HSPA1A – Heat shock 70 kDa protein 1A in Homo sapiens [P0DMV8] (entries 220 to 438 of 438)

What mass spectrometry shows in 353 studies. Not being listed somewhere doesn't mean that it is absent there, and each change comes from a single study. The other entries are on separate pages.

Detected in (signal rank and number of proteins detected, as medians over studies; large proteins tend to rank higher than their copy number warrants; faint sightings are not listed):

bone marrow plasma cells  no. 680 of 3900 (1 study)
RH36 cells  no. 720 of 4300 (1 study)
cerebral thrombus  no. 260 of 530 (1 study)
OCI-AML2 cells  no. 850 of 5200 (2 studies, 530 to 1200)
vitreous humor  no. 300 of 560 (1 study)
KG-1a cells  no. 1000 of 6000 (1 study)
blood plasma  no. 390 of 770 (2 studies, 140 to 650)
AMO-1 cells  no. 1200 of 5300 (1 study)
786-O cells  no. 660 of 1600 (1 study)
cerebrospinal fluid  no. 640 of 1000 (4 studies, 200 to 900)

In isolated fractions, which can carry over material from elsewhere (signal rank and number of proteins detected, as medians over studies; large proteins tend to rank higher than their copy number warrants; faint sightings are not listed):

HEK293 cells, polysome fractions 9-10  no. 4 of 2900 (1 study)
HEK293T cells, microsomes  no. 6 of 6400 (1 study)
HEK293 cells, soluble fraction  no. 5 of 4200 (1 study)
HEK293T cells, REEP5-positive ER membrane vesicles  no. 10 of 3700 (1 study)
COLO 205 cells, extracellular vesicles  no. 9 of 2100 (1 study)
HEK293 cells, polysome fractions 11-20  no. 13 of 2300 (1 study)
K562 cells, lysosomal insoluble fraction  no. 22 of 3600 (1 study)
COLO 205 cells, culture medium  no. 18 of 2200 (1 study)
HEK293T cells, lysosomes  no. 20 of 2700 (1 study)
HEK293T cells, SEC61b-positive ER membrane vesicles  no. 16 of 1700 (1 study)
HEK293 cells, chromatin  no. 29 of 4500 (1 study)
gastric mucus, mucus  no. 14 of 970 (1 study)
HT-29 cells, extracellular vesicles  no. 22 of 2300 (1 study)
HEK293 cells, nucleoplasm  no. 30 of 3700 (2 studies, 19 to 42)
nasal epithelial cells, mucus  no. 38 of 4000 (1 study)
breast cancer cell lines, culture medium  no. 24 of 1500 (1 study)
bronchial epithelial cells, mucus  no. 42 of 4000 (1 study)
HT-29 cells, culture medium  no. 31 of 2200 (1 study)
HCT116 cells, culture medium  no. 35 of 2400 (2 studies, 33 to 37)
MDA-MB-231 cells, exosomes  no. 18 of 530 (1 study)
Caco-2 cells, extracellular vesicles  no. 35 of 1700 (1 study)
K562 cells, lysosomes  no. 58 of 3700 (1 study)
pancreatic cancer cell lines, cell surface  no. 58 of 3600 (1 study)
pancreatic cancer cell lines, nucleus  no. 54 of 2800 (1 study)
HD-MB03 cells, nucleus  no. 48 of 2200 (1 study)
LoVo cells, culture medium  no. 51 of 2100 (1 study)
keratinocytes, integrin adhesion complexes  no. 43 of 1500 (1 study)
BJ fibroblasts, protein aggregates  no. 47 of 1500 (1 study)
HCT116 cells, cytoplasm  no. 69 of 3000 (2 studies, 65 to 73)
stomach, ultrafiltrate fraction (<10 kDa)  no. 26 of 410 (1 study)
LoVo cells, extracellular vesicles  no. 57 of 2000 (1 study)
skin, cellular extract  no. 51 of 1500 (1 study)
pancreatic cancer cell lines, culture medium  no. 56 of 1800 (1 study)
stomach, ultrafiltrate below 10 kDa  no. 59 of 1700 (1 study)
retina, extracellular vesicles  no. 55 of 1300 (1 study)
HEK293T cells, polyG inclusions  no. 35 of 520 (1 study)
DiFi cells, extracellular nanoparticles  no. 56 of 1300 (1 study)
HCT116 cells, membranes  no. 88 of 3100 (2 studies, 35 to 140)
HCT116 cells, extracellular vesicles  no. 58 of 1200 (2 studies, 45 to 70)
aortic valve, extracellular vesicles  no. 50 of 900 (1 study)
T cells, extracellular vesicles  no. 40 of 560 (1 study)
Caco-2 cells, culture medium  no. 82 of 2200 (1 study)
neutrophils, neutrophil extracellular traps  no. 24 of 160 (1 study)
LN-308 cells, culture medium  no. 62 of 1100 (1 study)
MDA-MB-231 cells, sheddome supernatant  no. 87 of 2100 (1 study)
carotid atherosclerotic plaque, extracellular vesicles  no. 62 of 980 (2 studies, 43 to 82)
OVCAR-8 cells, cell surface  no. 74 of 1300 (1 study)
H1299 cells, extracellular vesicles  no. 52 of 640 (1 study)
SW480 cells, extracellular vesicles  no. 92 of 2000 (1 study)
MDA-MB-231 cells, cytosol  no. 140 of 4200 (1 study)
H69AR cells, membranes  no. 60 of 830 (1 study)
skin, soluble ECM extract  no. 55 of 700 (1 study)
skin, amyloid fibril extract  no. 91 of 1900 (1 study)
SW480 cells, culture medium  no. 100 of 2200 (1 study)
circulating angiogenic cells, culture medium  no. 79 of 1100 (1 study)
Brodmann area 39 cortex, sarkosyl-insoluble fraction  no. 90 of 1200 (1 study)
MDA-MB-231 cells, perchloric acid-soluble fraction  no. 61 of 540 (1 study)
DiFi cells, supermeres  no. 86 of 1100 (2 studies, 58 to 120)
brain, sarkosyl-insoluble fraction  no. 130 of 2500 (1 study)
bronchoalveolar lavage fluid, depleted of abundant proteins  no. 110 of 1700 (1 study)
blood, depleted of abundant proteins  no. 75 of 710 (1 study)
HEK293T cells, mitochondria  no. 150 of 2700 (1 study)
angular gyrus, Sarkosyl-soluble fraction  no. 180 of 4000 (1 study)
PANC-1 cells, extracellular vesicles  no. 150 of 2500 (1 study)
omentum, extracellular matrix  no. 81 of 730 (1 study)
HBEC34-KT cells, culture medium  no. 220 of 5000 (1 study)
MDA-MB-231 cells, extracellular vesicles  no. 130 of 1600 (4 studies, 42 to 180)
vascular smooth muscle cells, extracellular matrix  no. 75 of 480 (1 study)
NCCIT cells, membranes  no. 200 of 3400 (1 study)
placenta, extracellular matrix  no. 120 of 1100 (1 study)
breast, extracellular matrix  no. 82 of 540 (1 study)
ovary, extracellular matrix-enriched fraction  no. 53 of 220 (1 study)
aortic valve, core matrisome extract  no. 98 of 740 (1 study)
MRC-5 cells, membranes  no. 110 of 870 (1 study)
A549 cells, culture medium  no. 55 of 210 (1 study)
saliva, extracellular vesicles  no. 98 of 660 (3 studies, 48 to 140)
U937-derived macrophages, culture medium  no. 51 of 180 (1 study)
dermis, salt-extractable matrix  no. 99 of 640 (1 study)
Jurkat cells, extracellular vesicles  no. 160 of 1600 (1 study)
metastatic melanoma tissue, extracellular vesicles  no. 330 of 6000 (1 study)
lung adenocarcinoma cell lines, membranes  no. 200 of 2200 (1 study)
MDA-MB-231 cells, nucleus  no. 290 of 4600 (1 study)
NCI-H358 cells in decellularized lung scaffold, extracellular matrix extract (Homo sapiens with Rattus norvegicus)  no. 240 of 3000 (1 study)
retinal pigment epithelium, mitochondria-enriched fraction  no. 280 of 4100 (1 study)
primary NK cells, extracellular vesicles  no. 190 of 1700 (1 study)
HUVEC, culture medium  no. 250 of 3100 (1 study)
cerebrospinal fluid, extracellular vesicles  no. 100 of 470 (1 study)
MDA-MB-231 cells, membranes  no. 320 of 4300 (1 study)
myotubes, culture medium  no. 240 of 2500 (1 study)
brain microvessels, microvessels  no. 200 of 1600 (1 study)
adipocytes, mitochondria  no. 230 of 2000 (1 study)
bronchial epithelial cells, apical secretome  no. 120 of 500 (1 study)
16HBE14o- cells, extracellular vesicles  no. 160 of 830 (1 study)
HCT116 cells, nucleus  no. 280 of 2500 (2 studies, 150 to 420)
urine, extracellular vesicles  no. 240 of 1700 (2 studies, 70 to 420)
HCT116 cells, mitochondria  no. 320 of 2700 (1 study)
hemodialysis filter membrane eluate, eluate  no. 210 of 1000 (1 study)
leukocyte- and platelet-rich fibrin, culture medium  no. 190 of 900 (1 study)
angular gyrus, sarkosyl-insoluble fraction  no. 590 of 7500 (1 study)
Man-13 embryonic stem cells, culture medium  no. 340 of 2300 (1 study)
NCI-H358 tumoroids, extracellular matrix extract  no. 360 of 2500 (1 study)
subventricular zone, extracellular matrix  no. 190 of 700 (1 study)
prefrontal cortex, extracellular vesicles  no. 210 of 820 (1 study)
HIPEC cells, extracellular vesicles  no. 460 of 2200 (1 study)
HUVEC, extracellular matrix deposit  no. 410 of 1700 (1 study)
HIPEC cells, extracellular vesicles (Homo sapiens with Human betaherpesvirus 5)  no. 490 of 2300 (1 study)
lung, extracellular vesicles  no. 470 of 1800 (1 study)
MM.1S cells, cell surface  no. 720 of 2900 (1 study)

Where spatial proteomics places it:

cytoplasm  MRC-5 cells
cytosol  iNeurons, A549 cells

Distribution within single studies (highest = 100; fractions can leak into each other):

esophagus cancer cell lines 100, breast cancer cell lines 83, pancreas cancer cell lines 75, upper aerodigestive tract cancer cell lines 73, down to thyroid cancer cells 31
RS4;11 cells 100, KG-1 cells 93, SKM-1 cells 89, PL-21 cells 88, down to KG-1a cells 9
Hs 766T cells 100, PL45 cells 90, AsPC-1 cells 77, MIA PaCa-2 cells 33
HEK293T cells 100, HCT116 cells 35, U2OS cells 25, RPE1 cells 16
fractions of DiFi cells: extracellular vesicles 100, heavy extracellular vesicles 35
fractions of HEK293T cells: REEP5-positive ER membrane vesicles 100, microsomes 45, whole 44
fractions of MDA-MB-231 cells: small extracellular vesicles 100, blebbisomes 54, large extracellular vesicles 43, motile vesicles 38

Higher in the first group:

about 31-33 weeks vs about 20 weeks of gestation [albumin-depleted amniotic fluid from pregnant women]: 1.5x (n=7)
0.1% blood spike-in vs no blood [cerebrospinal fluid from human donors]: 62x (n=4)
covalent PIN1 inhibitor CL41 vs DMSO [cultured human cells]: 2x (n=2)
covalent PIN1 inhibitor CL71 vs DMSO [cultured human cells]: 1.5x (n=2)
heat shock vs control [crude chromatin fraction of human HEK293 cells]: 2x (n=3)
heat shock followed by recovery vs control [crude chromatin fraction of human HEK293 cells]: 2.4x (n=3)
LYSET knockout vs wild type [lysosomes purified from human HEK293T cells]: 2.1x (n=3)
MERS-CoV infection (24 h) vs mock [human Huh7 hepatoma cells]: 1.5x (n=3)
SARS-CoV infection (24 h) vs mock [human Huh7 hepatoma cells]: 2x (n=3)
C646 (20 µM) vs DMSO [human Jurkat T cells]: 4.9x (n=3)
ATP6V1E1 knockdown vs non-targeting control [lysosomes isolated by Lyso-IP from human K562 CRISPRi cells (total lysosomal extract)]: 1.4x (n=3)
differentiation day 2 (48 h) vs proliferating myoblasts (day -1) [immortalized human KM155C25 skeletal muscle satellite cells]: 1.4x (n=3)
differentiation day 3 (72 h) vs proliferating myoblasts (day -1) [immortalized human KM155C25 skeletal muscle satellite cells]: 1.4x (n=3)
differentiation day 4 (96 h) vs proliferating myoblasts (day -1) [immortalized human KM155C25 skeletal muscle satellite cells]: 1.4x (n=3)
CL1-5 cell line vs CL1-0 cell line [membrane proteins from human lung adenocarcinoma cell lines]: 2.8x (n=3)
5 uM brequinar (24 h) vs DMSO [human PaTu-8988T pancreatic cancer cells]: 1.3x (n=3)
periprosthetic joint infection vs non-infectious arthroplasty failure [sonicate fluid from arthroplasty components removed at revision surgery from people]: 1.8x (n=24)

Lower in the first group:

colon tumour vs non-tumour mucosa [extracellular vesicles isolated from the interstitium of human colon tissue]: 2.1x (n=10)
day 12 of hepatogenic differentiation vs day 0 undifferentiated [human induced pluripotent stem cells undergoing hepatogenic differentiation]: 1.6x (n=4)
day 12 of HC3X differentiation vs day 0 undifferentiated [human induced pluripotent stem cells undergoing hepatogenic differentiation]: 1.8x (n=4)
FAM134A/C double knockout vs wild type [day-12 induced neurons derived from human H9 embryonic stem cells]: 1.5x (n=3)
FAM134A/B/C triple knockout vs wild type [day-12 induced neurons derived from human H9 embryonic stem cells]: 1.4x (n=3)
FAM134A/B/C and TEX264 quadruple knockout vs wild type [day-12 induced neurons derived from human H9 embryonic stem cells]: 1.4x (n=3)
FAM134A/B/C, TEX264 and CCPG1 quintuple knockout vs wild type [day-12 induced neurons derived from human H9 embryonic stem cells]: 1.5x (n=3)
penta ER-phagy receptor knockout vs wild type [human H9 embryonic stem cell-derived induced neurons at day 20 of differentiation]: 1.5x (n=4)
aneurysm tissue without thrombus vs control aorta [infrarenal abdominal aorta tissue from human adults]: 2.5x (n=5)
lesional vs non-lesional skin of psoriasis patients [laser-microdissected inner epidermis (excluding stratum corneum) of human skin biopsies]: 1.9x (n=8)
lesional psoriasis skin vs healthy control skin [laser-microdissected inner epidermis (excluding stratum corneum) of human skin biopsies]: 1.8x (n=8)
day 13 of differentiation vs day 0 iPSCs [human Ff-I01 iPSCs differentiated into hepatocyte-like cells in 2D culture]: 2.1x (n=3)
day 17 of differentiation vs day 0 iPSCs [human Ff-I01 iPSCs differentiated into hepatocyte-like cells in 2D culture]: 2.7x (n=2)
day 21 of differentiation vs day 0 iPSCs [human Ff-I01 iPSCs differentiated into hepatocyte-like cells in 2D culture]: 1.9x (n=3)
imatinib-resistant ImR vs parental K562, both drug-free [human K562 chronic myeloid leukemia cells and their imatinib-resistant derivative ImR]: 1.5x (n=4)
enlarged cells vs contact-inhibited cells, both in palbociclib for 6 days [human RPE1 cells arrested in G1 with palbociclib]: 1.4x (n=3)

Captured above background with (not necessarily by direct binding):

FLAG-PLIN5 pull-down vs FLAG-β-Gal pull-down [anti-FLAG pull-downs from human AC16 cardiomyocytes]: 17x (n=3)
FLAG-PLIN5(Δ461-463) pull-down vs FLAG-β-Gal pull-down [anti-FLAG pull-downs from human AC16 cardiomyocytes]: 9.5x (n=3)
cetuximab (EGFR) pull-down vs mouse IgG, CL68 cells [immunoprecipitates from human CL68 lung adenocarcinoma cells (EGFR Del19/T790M)]: 27x (n=3)
BirA-ADAR1 p150 vs BirA-GFP, untreated [BioID proximity-labeling pull-downs from human Flp-In T-REx 293 cells]: 2.1x (n=3)
BirA-ADAR1 p150 vs BirA-GFP, both interferon alpha 2a treated [BioID proximity-labeling pull-downs from human Flp-In T-REx 293 cells]: 2.3x (n=3)
BirA-ADAR1 p150 EAA mutant vs BirA-GFP, both interferon alpha 2a treated [BioID proximity-labeling pull-downs from human Flp-In T-REx 293 cells]: 2.3x (n=3)
FLAG-BAD pull-down vs empty vector pull-down [anti-FLAG pull-downs from human HCT116 colon cancer cells]: 2.7x (n=6)
FLAG-SOCS1 pull-down vs empty vector pull-down [anti-FLAG pull-downs from human HCT116 cells]: 2.4x (n=6)
FLAG-CSK pull-down vs empty vector [anti-FLAG pull-downs from human HCT116 cells]: 3x (n=6)
RPN11-biotin pull-down vs untagged wild-type control, not crosslinked [streptavidin pull-downs from human HCT116 cells]: 3.1x (n=2)
RPN1-biotin pull-down vs untagged wild-type control, not cross-linked [streptavidin pull-downs from human HCT116 cells]: 2.3x (n=2)
BirA-RAD18 vs BirA control, both UV-exposed with biotin [streptavidin pull-downs from human HEK-293 cells expressing AP-ubiquitin and BirA constructs]: 2.8x (n=3)
SLC12A6 pull-down vs GFP-SH control pull-down [Strep-Tactin pull-downs from human HEK293 cells with doxycycline-induced tagged protein expression]: 8.4x (n=2)
EGFP-MAST1 truncation mast27 pull-down vs EGFP alone [GFP-Trap pull-downs from human HEK293 cells overexpressing EGFP-tagged constructs]: 16x (n=3)
EGFP-MAST1 truncation mast116 pull-down vs EGFP alone [GFP-Trap pull-downs from human HEK293 cells overexpressing EGFP-tagged constructs]: 11x (n=3)
EGFP-MAST1 truncation mast168 pull-down vs EGFP alone [GFP-Trap pull-downs from human HEK293 cells overexpressing EGFP-tagged constructs]: 13x (n=3)
MAGOH-Δ37 pull-down vs anti-FLAG control [anti-FLAG pull-downs from human HEK-293 cells]: 2.6x (n=3)
eGFP-FAN1 pull-down vs parental cells without GFP-FAN1 [GFP-Trap pull-downs from nuclear-enriched extracts of human HEK293 Flp-In T-REx cells]: 3.5x (n=4)
FLAG-PPM1D-C pull-down vs mock control pull-down [anti-FLAG pull-downs from human HEK293T cells treated with MG132]: 7.7x (n=3)
ASH2L IP vs IgG control IP [endogenous immunoprecipitations from human HEK293T cells]: 5.8x (n=3)
RBBP5 IP vs IgG control IP [endogenous immunoprecipitations from human HEK293T cells]: 9.9x (n=3)
SETD1A IP vs IgG control IP [endogenous immunoprecipitations from human HEK293T cells]: 5.7x (n=3)
GFP-TRIB2 pull-down vs GFP alone [anti-GFP pull-downs from human HEK293T cells transiently expressing GFP-fusion proteins]: 6x (n=3)
GFP-ZNF574 pull-down vs GFP alone [anti-GFP pull-downs from human HEK293T cells]: 30x (n=3)
HA-FBXO31(ΔF-box) pull-down vs no-bait control, untreated cells [anti-HA pull-downs from FBXO31-knockout human HEK293T cells expressing HA-FBXO31(ΔF-box) vs FBXO31-knockout human HEK293T cells without HA-tagged bait, anti-HA pull-downs]: 2.9x (n=3)
TOMM22-FLAG pull-down vs empty vector pull-down [anti-FLAG pull-downs from mitochondria of human HEK293T cells]: 14x (n=4)
TOMM22-FLAG pull-down vs empty vector pull-down, both after tBu-PhoX crosslinking [anti-FLAG pull-downs from mitochondria of human HEK293T cells]: 14x (n=5)
NS1 T585E-GFP pull-down vs GFP alone [anti-GFP pull-downs from human Hep3B hepatocellular carcinoma cells]: 3.4x (n=4)
FLAG-BAD pull-down vs empty vector pull-down [anti-FLAG pull-downs from human HKE3 colon cancer cells]: 2.7x (n=6)
FLAG-AXL pull-down vs empty vector pull-down [anti-FLAG pull-downs from human HKE3 cells]: 3.1x (n=6)
FLAG-SOCS1 pull-down vs empty vector pull-down [anti-FLAG pull-downs from human HKE3 cells]: 2.6x (n=6)
FLAG-EGFR pull-down vs empty vector [anti-FLAG pull-downs from human HKE3 colorectal cells (low mutant KRAS G13D)]: 2.9x (n=5)
ATG7(2) pull-down vs empty vector pull-down [anti-FLAG pull-downs from human Huh7 cells]: 5.3x (n=3)
ATG7(2) pull-down vs uninduced control pull-down [anti-FLAG pull-downs from human Huh7 cells]: 6.1x (n=3)
FLAG-YAP S127A pull-down vs GFP control pull-down [anti-FLAG pull-downs from human umbilical vein endothelial cells (HUVECs) transduced with adenovirus]: 15x (n=3)
Ac4GalNAz-labelled pull-down vs vehicle (DMSO) pull-down [streptavidin pull-downs of newly synthesized extracellular matrix proteins from human NCI-H358 lung carcinoma cells grown in decellularized rat lung scaffolds]: 2.1x (n=3)
cetuximab (EGFR) pull-down vs mouse IgG, PC9 cells [immunoprecipitates from human PC9 lung adenocarcinoma cells (EGFR Del19)]: 4.5x (n=3)
Env BioID vs negative control [BioID proximity-labelled proteins from human T-REx HEK293 cells]: 6.7x (n=4)
GFP-VPS4a pull-down vs GFP control pull-down [anti-GFP pull-downs from human U2OS cells]: 26x (n=3)
AR pull-down vs normal rabbit serum control pull-down, both with DHT for 2 h [RIME chromatin pull-downs from human VCaP cells]: 5.4x (n=3)

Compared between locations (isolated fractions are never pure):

non-vesicular fraction vs small EVs [conditioned medium of human DiFi colorectal cancer cells grown in a 3D hollow-fiber bioreactor]: 38x lower (n=4)
MCF-7 vs HEK293 cells [Homo sapiens]: 2.5x lower (n=3)
MoVes vs small EVs [extracellular vesicles from human MDA-MB-231 breast cancer cells]: 2.6x lower (n=3)

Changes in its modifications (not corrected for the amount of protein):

K100 acetylation (P0DMV8): HDAC3 knockout with catalytically inactive HDAC3 vs wild type [human HAP1 cells]: 1.7x lower (n=3)
K108 ubiquitination (GlyGly-Lys) (P0DMV8): SARS-CoV-2 infection (24 h) vs mock [human A549-ACE2 cells]: 2x higher (n=4)
K108 acetylation (P0DMV8): HDAC3 knockout with catalytically inactive HDAC3 vs wild type [human HAP1 cells]: 1.5x lower (n=3)
K126 acetylation (P0DMV8): HDAC3 knockout with catalytically inactive HDAC3 vs wild type [human HAP1 cells]: 1.4x lower (n=3)
K246 acetylation (P0DMV8): HDAC3 knockout with catalytically inactive HDAC3 vs wild type [human HAP1 cells]: 1.4x lower (n=3)
K257 acetylation (P0DMV8): HDAC3 knockout with catalytically inactive HDAC3 vs wild type [human HAP1 cells]: 1.6x lower (n=3)
K319 acetylation (P0DMV8): HDAC3 knockout with catalytically inactive HDAC3 vs wild type [human HAP1 cells]: 1.6x lower (n=3)
K328 acetylation (P0DMV8): HDAC3 knockout with catalytically inactive HDAC3 vs wild type [human HAP1 cells]: 1.8x lower (n=3)
K497 acetylation (P0DMV8): MS-275 (3 µM, 24 h) vs untreated [human HAP1 cells]: 1.3x lower (n=3)
K500 acetylation (P0DMV8): HDAC3 knockout with catalytically inactive HDAC3 vs wild type [human HAP1 cells]: 1.5x lower (n=3)
K550 acetylation (P0DMV8): HDAC3 knockout with catalytically inactive HDAC3 vs wild type [human HAP1 cells]: 1.7x lower (n=3)
K595 acetylation (P0DMV8): HDAC3 knockout with catalytically inactive HDAC3 vs wild type [human HAP1 cells]: 1.4x lower (n=3)
K71 acetylation (P0DMV8): HDAC3 knockout with catalytically inactive HDAC3 vs wild type [human HAP1 cells]: 2.1x lower (n=3)
K71 GlyGly(K) remnant of ubiquitin and ISG15 conjugation (P0DMV8): ISG15 knockdown vs control [lipid droplets isolated from oleic acid-treated, Mycobacterium tuberculosis-infected human THP-1 macrophages]: quantified only in Control (n=3)
K77 acetylation (P0DMV8): HDAC3 knockout with catalytically inactive HDAC3 vs wild type [human HAP1 cells]: 2x lower (n=3)
K88 acetylation (P0DMV8): HDAC3 knockout with catalytically inactive HDAC3 vs wild type [human HAP1 cells]: 1.8x lower (n=3)